**MES9 – Methylesterase 9, Arabidopsis thaliana [O23171]**

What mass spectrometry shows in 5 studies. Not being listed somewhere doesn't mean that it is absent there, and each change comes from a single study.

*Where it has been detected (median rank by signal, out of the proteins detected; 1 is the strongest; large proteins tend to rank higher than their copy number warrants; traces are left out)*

root [#2800 of 4800 (1 study)]

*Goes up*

ctu2 mutant vs wild type, in roots of 15-day-old Arabidopsis thaliana seedlings: 1.5x (n=6)
Cvi-0 vs Col-0, imbibed seeds, monosomal fraction, in seeds of Arabidopsis thaliana accession Cvi-0 vs seeds of Arabidopsis thaliana accession Col-0: quantified only in Cvi IM mono (n=3)
snap33-1 mutant vs wild type, in 12-day-old Arabidopsis thaliana seedlings: 8x (n=3)
carbon starvation vs control with carbon, in atg5 knockout, in Arabidopsis thaliana plants: quantified only in atg5 carbon starvation (n=4)
nitrogen starvation vs control with nitrogen, in atg5 knockout, in Arabidopsis thaliana plants: 6.5x (n=4)
nitrogen starvation vs control with nitrogen, in atg7 knockout, in Arabidopsis thaliana plants: 4.3x (n=4)
nitrogen starvation vs control with nitrogen, in atg8 nine-gene mutant, in Arabidopsis thaliana plants: 3.2x (n=4)